Title: Bos taurus USP5 (Ubiquitin carboxyl-terminal hydrolase)

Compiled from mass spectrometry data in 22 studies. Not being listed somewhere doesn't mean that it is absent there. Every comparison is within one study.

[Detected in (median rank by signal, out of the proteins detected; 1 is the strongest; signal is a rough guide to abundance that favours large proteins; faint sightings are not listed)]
• MDBK cells — no. 310 of 3100 (1 study)
• oocytes — no. 160 of 840 (1 study)
• embryo — no. 240 of 1700 (1 study)
• arcuate nucleus — no. 420 of 4300 (1 study)
• testis — no. 430 of 4400 (1 study)
• granulosa cells — no. 420 of 4100 (1 study)
• MDBK cells (Bos taurus with Caprine alphaherpesvirus 1) — no. 400 of 3100 (1 study)
• corpus luteum — no. 320 of 1700 (1 study)
• kidney — no. 660 of 5200 (1 study)
• anterior pituitary — no. 680 of 3800 (1 study)
• cerebral cortex — no. 390 of 1200 (1 study)
• skeletal muscle — no. 350 of 940 (1 study)
• rumen epithelium — no. 700 of 3000 (1 study)
• peripheral blood lymphocytes — no. 700 of 1900 (1 study)
• vitreous humor — no. 580 of 1200 (1 study)
• 8-12 cell embryo — no. 700 of 1600 (1 study)
• blastocyst — no. 830 of 2200 (2 studies, 700 to 950)
• endometrial epithelial cells — no. 770 of 1700 (1 study)
• submandibular gland — no. 1100 of 3100 (1 study)
• 4-6 cell embryo — no. 880 of 1600 (1 study)
• cumulus cells — no. 1000 of 2100 (1 study)
• milk somatic cells — no. 930 of 1500 (1 study)
• myoblasts — no. 2100 of 4800 (1 study)

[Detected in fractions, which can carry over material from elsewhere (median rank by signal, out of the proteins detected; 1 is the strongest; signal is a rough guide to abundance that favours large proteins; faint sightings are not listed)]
• lens cortex, insoluble fraction — no. 220 of 1200 (1 study)
• vitreous humor, extracellular vesicles — no. 290 of 970 (1 study)